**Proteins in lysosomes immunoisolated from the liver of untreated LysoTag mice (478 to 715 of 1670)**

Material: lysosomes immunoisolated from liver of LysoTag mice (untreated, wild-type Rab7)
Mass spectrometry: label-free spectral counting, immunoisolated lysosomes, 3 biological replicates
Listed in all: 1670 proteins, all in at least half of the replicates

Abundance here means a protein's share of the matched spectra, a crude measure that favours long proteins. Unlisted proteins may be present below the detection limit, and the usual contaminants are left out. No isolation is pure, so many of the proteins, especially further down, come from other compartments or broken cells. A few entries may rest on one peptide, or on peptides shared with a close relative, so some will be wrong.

Tubb4b [P68372]: 610 ppm, known location: cytoplasm and cytoskeleton; Aass [Q99K67]: 610 ppm, known location: mitochondrion; Ugt2b17 [P17717]: 610 ppm, known location: endoplasmic reticulum; Ddx3x [Q62167]: 610 ppm, known location: cell membrane and nucleus; Eif4a1 [P60843]: 590 ppm, known location: cytoplasm and perinuclear region; Pgghg [Q8BP56]: 590 ppm; Cfb [P04186]: 590 ppm, known location: secreted and cell surface; Pla2g12b [Q99P27]: 590 ppm, known location: secreted; Cd163 [Q2VLH6]: 590 ppm, known location: secreted and cell membrane; Trim14 [Q8BVW3]: 590 ppm, known location: mitochondrion and cytoplasmic vesicle; Galc [P54818]: 590 ppm, known location: lysosome; Hsd17b6 [Q9R092]: 590 ppm, known location: microsome membrane and early endosome membrane; Itfg1 [Q99KW9]: 590 ppm, known location: secreted and membrane; Cd47 [Q61735]: 590 ppm, known location: cell membrane; Tgm2 [P21981]: 590 ppm, known location: cytoplasm and cytosol; Gla [P51569]: 590 ppm, known location: lysosome; Ggh [Q9Z0L8]: 590 ppm, known location: secreted and extracellular space; Naaa [Q9D7V9]: 590 ppm, known location: lysosome and membrane; Hadhb [Q99JY0]: 590 ppm, known location: mitochondrion and endoplasmic reticulum; Nagpa [Q8BJ48]: 590 ppm, known location: Golgi; Anxa5 [P48036]: 590 ppm; Rab17 [P35292]: 590 ppm, known location: recycling endosome membrane and melanosome; Grhpr [Q91Z53]: 590 ppm; Gpt [Q8QZR5]: 590 ppm, known location: cytoplasm.
Gsta3 [P30115]: 580 ppm, known location: cytoplasm; Mtarc1 [Q9CW42]: 570 ppm, known location: mitochondrion and membrane; Rdx [P26043]: 570 ppm, known location: cell membrane and cytoplasm; Ywhaz [P63101]: 570 ppm, known location: cytoplasm and melanosome; Cyp2b9 [P12790]: 570 ppm, detected in 2 of 3, known location: endoplasmic reticulum and microsome membrane; Ywhae [P62259]: 570 ppm, known location: nucleus and cytoplasm; Hba [P01942]: 570 ppm; Ifitm3 [Q9CQW9]: 570 ppm, known location: cell membrane and late endosome membrane; Btd [Q8CIF4]: 570 ppm, known location: secreted and extracellular space; St3gal1 [P54751]: 570 ppm, known location: Golgi and secreted; Galnt1 [O08912]: 570 ppm, known location: Golgi and secreted; Mgat2 [Q921V5]: 570 ppm, known location: Golgi; Esd [Q9R0P3]: 570 ppm, known location: cytoplasm and cytoplasmic vesicle; Mtco2 [P00405]: 570 ppm, known location: mitochondrion; Rab21 [P35282]: 570 ppm, known location: endoplasmic reticulum and Golgi; Tbc1d9b [Q5SVR0]: 570 ppm, known location: membrane; Stx8 [O88983]: 560 ppm, known location: membrane; Borcs5 [Q9D920]: 560 ppm, known location: lysosome; Ptgr3 [Q8BGC4]: 560 ppm, known location: peroxisome; Slc12a9 [Q99MR3]: 560 ppm, known location: cell membrane and lysosome; Nme2 [Q01768]: 560 ppm, known location: cytoplasm and cell projection; Hgs [Q99LI8]: 560 ppm, known location: cytoplasm and early endosome membrane; Acadm [P45952]: 560 ppm, known location: mitochondrion; Fh [P97807]: 560 ppm, known location: mitochondrion and cytoplasm.
Bsg [P18572]: 560 ppm, known location: cell membrane and photoreceptor inner segment; Tpi1 [P17751]: 560 ppm, known location: cytoplasm; Tmt1b [Q9DD20]: 560 ppm, known location: endoplasmic reticulum and lipid droplet; Septin2 [P42208]: 560 ppm, known location: cytoplasm and cytoskeleton; Gnb2 [P62880]: 560 ppm, known location: cytoplasm and perinuclear region; Sar1b [Q9CQC9]: 550 ppm, known location: endoplasmic reticulum and Golgi; Rab10 [P61027]: 550 ppm, known location: cytoplasmic vesicle membrane and Golgi; Actn1 [Q7TPR4]: 540 ppm, known location: cytoplasm and cytoskeleton; Rragc [Q99K70]: 540 ppm, known location: cytoplasm and nucleus; Clint1 [Q99KN9]: 540 ppm, known location: cytoplasm and perinuclear region; Snap47 [Q8R570]: 540 ppm, known location: endomembrane system and cytoplasm; Slco1b2 [Q9JJL3]: 540 ppm, known location: cell membrane; Ddt [O35215]: 540 ppm, known location: cytoplasm; Mpeg1 [A1L314]: 540 ppm, known location: cytoplasmic vesicle membrane and cytoplasmic vesicle; Kpnb1 [P70168]: 540 ppm, known location: cytoplasm and nucleus; St6gal1 [Q64685]: 540 ppm, known location: Golgi and secreted; Gcdh [Q60759]: 540 ppm, known location: mitochondrion; Spryd7 [Q3TFQ1]: 540 ppm; Ppp1ca [P62137]: 540 ppm, known location: cytoplasm and nucleus; Haao [Q78JT3]: 540 ppm, known location: cytoplasm and cytosol; Marcks [P26645]: 540 ppm, known location: cell membrane and cytoplasm; Abat [P61922]: 540 ppm, known location: mitochondrion; Acadl [P51174]: 540 ppm, known location: mitochondrion; Vti1b [O88384]: 540 ppm, known location: early endosome membrane and late endosome membrane.
Adk [P55264]: 540 ppm, known location: nucleus and cytoplasm; Ndst1 [Q3UHN9]: 540 ppm, known location: Golgi; Slc25a3 [Q8VEM8]: 540 ppm, known location: mitochondrion; Cycs [P62897]: 540 ppm, known location: mitochondrion; Afm [O89020]: 540 ppm, known location: secreted; Faah [O08914]: 540 ppm, known location: endoplasmic reticulum and Golgi; Septin7 [O55131]: 530 ppm, known location: cytoplasm and chromosome; Cfl1 [P18760]: 530 ppm, known location: nucleus and cytoplasm; Mup20 [Q5FW60]: 530 ppm, known location: secreted; Cyp2d10 [P24456]: 520 ppm, known location: endoplasmic reticulum and microsome membrane; Rab18 [P35293]: 520 ppm, known location: endoplasmic reticulum and Golgi; C5 [P06684]: 520 ppm, known location: secreted and target cell membrane; Mgst1 [Q91VS7]: 520 ppm, known location: endoplasmic reticulum and mitochondrion; Igfbp7 [Q61581]: 520 ppm, known location: secreted; Itih1 [Q61702]: 510 ppm, known location: secreted; Cd36 [Q08857]: 510 ppm, known location: cell membrane and apical cell membrane; Lgals8 [Q9JL15]: 510 ppm, known location: cytoplasmic vesicle and cytoplasm; Serpind1 [P49182]: 510 ppm; Gorasp1 [Q91X51]: 510 ppm, known location: Golgi; Rbp4 [Q00724]: 510 ppm, known location: secreted; Rnaset2a [C0HKG5]: 510 ppm, known location: secreted and lysosome; Sidt2 [Q8CIF6]: 510 ppm, known location: lysosome and cell membrane; Tpd52l2 [Q9CYZ2]: 510 ppm; Tmt1a [Q8C6B0]: 510 ppm.
Bphl [Q8R164]: 510 ppm, known location: mitochondrion; Dnase2 [P56542]: 510 ppm, known location: lysosome; Cyp2j5 [O54749]: 510 ppm, known location: endoplasmic reticulum and microsome membrane; Hagh [Q99KB8]: 510 ppm, known location: mitochondrion and cytoplasm; Phb2 [O35129]: 510 ppm, known location: mitochondrion and cytoplasm; Nudt19 [P11930]: 510 ppm, known location: peroxisome; Slc25a5 [P51881]: 510 ppm, known location: mitochondrion and membrane; Rab5a [Q9CQD1]: 510 ppm, known location: cell membrane and early endosome membrane; Fmo3 [P97501]: 510 ppm, detected in 2 of 3, known location: microsome membrane and endoplasmic reticulum; Aox3 [G3X982]: 500 ppm, known location: cytoplasm; Acot4 [Q8BWN8]: 500 ppm, known location: peroxisome; Cyp2a4 [P15392]: 500 ppm, known location: endoplasmic reticulum and microsome membrane; Stk11ip [Q3TAA7]: 490 ppm, known location: cytoplasm; Rbm39 [Q8VH51]: 490 ppm, known location: nucleus; Gnai3 [Q9DC51]: 490 ppm, known location: cytoplasm and cell membrane; FRRS1 [Q8K385]: 490 ppm, known location: membrane; Qsox1 [Q8BND5]: 490 ppm, known location: Golgi and secreted; Daglb [Q91WC9]: 490 ppm, known location: cell membrane; Rplp0 [P14869]: 490 ppm, known location: nucleus and cytoplasm; Cd38 [P56528]: 490 ppm, known location: membrane; Hsd17b2 [P51658]: 490 ppm, known location: endoplasmic reticulum; Prkcsh [O08795]: 490 ppm, known location: endoplasmic reticulum; Scamp1 [Q8K021]: 490 ppm, known location: Golgi and recycling endosome membrane; Ddost [O54734]: 490 ppm, known location: endoplasmic reticulum.
Zc3hav1 [Q3UPF5]: 490 ppm, known location: cytoplasm and nucleus; Bpnt2 [Q80V26]: 490 ppm, known location: Golgi; Ndufv1 [Q91YT0]: 490 ppm, known location: mitochondrion; Epdr1 [Q99M71]: 490 ppm, known location: lysosome and secreted; Actc1 [P68033]: 490 ppm, known location: cytoplasm and cytoskeleton; Slc3a2 [P10852]: 490 ppm, known location: apical cell membrane and cell membrane; Acbd5 [Q5XG73]: 490 ppm, known location: peroxisome; Glb1l [Q8VC60]: 480 ppm, known location: secreted; Pbld2 [Q9CXN7]: 480 ppm; Cyp2c37 [P56654]: 480 ppm, known location: endoplasmic reticulum and microsome membrane; Rufy3 [Q9D394]: 470 ppm, known location: cytoplasm and endomembrane system; Gna11 [P21278]: 470 ppm, known location: cell membrane and cytoplasm; Krt8 [P11679]: 470 ppm, known location: cytoplasm and nucleus; Spns1 [Q8R0G7]: 460 ppm, known location: lysosome; Prdx3 [P20108]: 460 ppm, known location: mitochondrion and cytoplasm; Ces2g [E9PV38]: 460 ppm; Mgam [A0A571BF69]: 460 ppm; Atg9a [Q68FE2]: 460 ppm, known location: preautophagosomal structure membrane and cytoplasmic vesicle; Surf4 [Q64310]: 460 ppm, known location: endoplasmic reticulum and Golgi; H2-L [P01897]: 460 ppm, known location: membrane; Snx5 [Q9D8U8]: 460 ppm, known location: endosome and early endosome; Pex14 [Q9R0A0]: 460 ppm, known location: peroxisome; Ctso [Q8BM88]: 460 ppm, known location: lysosome; Kctd12 [Q6WVG3]: 460 ppm, known location: presynaptic cell membrane and postsynaptic cell membrane.
Rap1a [P62835]: 460 ppm, known location: cell membrane and cell junction; Prdx4 [O08807]: 460 ppm, known location: cytoplasm and endoplasmic reticulum; Ivd [Q9JHI5]: 460 ppm, known location: mitochondrion; B4galt1 [P15535]: 460 ppm, known location: Golgi and cell membrane; Hfe [P70387]: 460 ppm, known location: cell membrane; Cyp51a1 [Q8K0C4]: 460 ppm, known location: endoplasmic reticulum and microsome membrane; Prrc1 [Q3UPH1]: 460 ppm, known location: Golgi and cytoplasm; Abca8b [Q8K440]: 460 ppm, known location: cell membrane and basolateral cell membrane; Txndc5 [Q91W90]: 460 ppm, known location: endoplasmic reticulum; Ugt1a6b [K9J7B2]: 460 ppm; Calm1 [P0DP26]: 460 ppm, known location: cytoplasm and cytoskeleton; Tufm [Q8BFR5]: 460 ppm, known location: mitochondrion; Osbp [Q3B7Z2]: 460 ppm, known location: cytoplasm and cytosol; Slc38a3 [Q9DCP2]: 460 ppm, known location: cell membrane and basolateral cell membrane; Napg [Q9CWZ7]: 460 ppm, known location: membrane and Golgi; Stab1 [Q8R4Y4]: 460 ppm, known location: membrane; Cybb [Q61093]: 460 ppm, known location: cell membrane; Acot3 [Q9QYR7]: 460 ppm, known location: peroxisome; Hal [P35492]: 460 ppm; Tmed7 [D3YZZ5]: 460 ppm; Stam [P70297]: 460 ppm, known location: cytoplasm and early endosome membrane; Man1a2 [P39098]: 450 ppm, known location: Golgi; Serpina1e [Q00898]: 450 ppm, known location: secreted; Vdac3 [Q60931]: 440 ppm, known location: mitochondrion and membrane.
Rhog [P84096]: 440 ppm, known location: cell membrane; St3gal5 [O88829]: 440 ppm, known location: Golgi; Gpr155 [A2AWR3]: 440 ppm, known location: lysosome; Entpd5 [Q9WUZ9]: 440 ppm, known location: endoplasmic reticulum and secreted; Golga4 [Q91VW5]: 440 ppm, known location: cytoplasm and Golgi; Dlst [Q9D2G2]: 440 ppm, known location: mitochondrion and nucleus; Pafah2 [Q8VDG7]: 440 ppm, known location: cytoplasm and membrane; Tollip [Q9QZ06]: 440 ppm, known location: cytoplasm and endosome; Azgp1 [Q64726]: 440 ppm, known location: secreted; Vamp8 [O70404]: 440 ppm, known location: lysosome and late endosome membrane; Rps4x [P62702]: 440 ppm, known location: cytoplasm and nucleus; Hoga1 [Q9DCU9]: 440 ppm, known location: mitochondrion; Slc26a1 [P58735]: 440 ppm, known location: cell membrane and basolateral cell membrane; Arl1 [P61211]: 440 ppm, known location: Golgi and membrane; Ugt3a2 [Q8JZZ0]: 440 ppm, known location: membrane; Uba1 [Q02053]: 440 ppm, known location: cytoplasm and mitochondrion; F11r [O88792]: 430 ppm, known location: cell junction and tight junction; Slc7a2 [P18581]: 430 ppm, known location: cell membrane; Fap [P97321]: 430 ppm, known location: cell surface and cell membrane; Sult1a1 [P52840]: 430 ppm, known location: cytoplasm; Cyp2a5 [P20852]: 430 ppm, known location: endoplasmic reticulum and microsome membrane; Adh5 [P28474]: 430 ppm, known location: cytoplasm; Rdh9 [Q8K5C8]: 430 ppm; Rab8a [P55258]: 430 ppm, known location: cell membrane and Golgi.
Ces1e [Q64176]: 420 ppm, known location: endoplasmic reticulum and microsome membrane; Rab5b [P61021]: 420 ppm, known location: cell membrane and early endosome membrane; Aldh1a7 [O35945]: 420 ppm, known location: cytoplasm; Tm9sf1 [Q9DBU0]: 410 ppm, known location: lysosome and cytoplasmic vesicle; Enpp5 [Q9EQG7]: 410 ppm, known location: secreted and membrane; Dhrs1 [Q99L04]: 410 ppm, known location: endoplasmic reticulum; Stx5 [Q8K1E0]: 410 ppm, known location: endoplasmic reticulum and Golgi; Enpp4 [Q8BTJ4]: 410 ppm, known location: cell membrane; Kmo [Q91WN4]: 410 ppm, known location: mitochondrion; Vat1 [Q62465]: 410 ppm, known location: cytoplasm and mitochondrion; Gltpd2 [Q8K0R6]: 410 ppm; Ester hydrolase C11orf54 homolog (Q91V76): 410 ppm, known location: nucleus and cytoplasm; Lyz2 [P08905]: 410 ppm, known location: secreted; Cyp27a1 [Q9DBG1]: 410 ppm, known location: mitochondrion; Mcoln1 [Q99J21]: 410 ppm, known location: late endosome membrane and lysosome; Nit2 [Q9JHW2]: 410 ppm, known location: cytoplasm; Tm7sf3 [Q9CRG1]: 410 ppm, known location: cell membrane; Cox4i1 [P19783]: 410 ppm, known location: mitochondrion; Glo1 [Q9CPU0]: 410 ppm; Dipk2a [Q3USZ8]: 410 ppm, known location: Golgi and cytoplasmic vesicle; Cct4 [P80315]: 410 ppm, known location: cytoplasm and melanosome; Glul [P15105]: 410 ppm, known location: cytoplasm and cytosol; Igfbp2 [P47877]: 410 ppm, known location: secreted; Echs1 [Q8BH95]: 410 ppm, known location: mitochondrion.
Acly [Q91V92]: 410 ppm, known location: cytoplasm and cytosol; Atp5po [Q9DB20]: 410 ppm, known location: mitochondrion; Enpp1 [P06802]: 410 ppm, known location: cell membrane and basolateral cell membrane; Pygl [Q9ET01]: 400 ppm, detected in 2 of 3, known location: cytoplasm and cytosol; Hsd3b3 [P26150]: 400 ppm, known location: endoplasmic reticulum and mitochondrion; Rap2c [Q8BU31]: 400 ppm, known location: cytoplasm and recycling endosome membrane; Ywhab [Q9CQV8]: 390 ppm, known location: cytoplasm and melanosome; Rpl7 [P14148]: 390 ppm, known location: cytoplasm; Atp6v1e1 [P50518]: 390 ppm, known location: apical cell membrane and cytoplasmic vesicle; Aplp2 [Q06335]: 390 ppm, known location: cell membrane and nucleus; Serpina3n [Q91WP6]: 390 ppm, known location: secreted; Mtmr6 [Q8VE11]: 390 ppm, known location: cytoplasm and endoplasmic reticulum; Fcgrt [Q61559]: 390 ppm, known location: cell membrane and endosome membrane; Fuca1 [Q99LJ1]: 390 ppm, known location: lysosome; Plscr1 [Q9JJ00]: 390 ppm, known location: cell membrane and nucleus; Mthfd1 [Q922D8]: 390 ppm, known location: cytoplasm; Napsa [O09043]: 390 ppm, known location: secreted; Abcc6 [Q9R1S7]: 390 ppm, known location: basolateral cell membrane and basal cell membrane; Tmed1 [Q3V009]: 390 ppm, known location: cell membrane and endoplasmic reticulum; Bgn [P28653]: 390 ppm, known location: secreted and extracellular space; Slc35f6 [Q8VE96]: 390 ppm, known location: mitochondrion and lysosome; Sigirr [Q9JLZ8]: 390 ppm, known location: membrane.